# Uncharacterized protein, isoform A (CG18067), Drosophila melanogaster

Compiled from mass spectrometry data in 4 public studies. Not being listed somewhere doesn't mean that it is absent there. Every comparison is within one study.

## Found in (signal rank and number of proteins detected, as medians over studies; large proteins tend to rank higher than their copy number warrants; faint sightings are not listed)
* male accessory gland  #330 of 1500 (1 study)
* head  #820 of 5300 (1 study)
* female reproductive tract  #630 of 1700 (1 study)
* whole body  #2000 of 3100 (1 study)

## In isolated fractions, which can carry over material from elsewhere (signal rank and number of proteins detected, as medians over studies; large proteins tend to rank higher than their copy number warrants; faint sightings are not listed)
* embryo, nucleus  #750 of 3600 (1 study)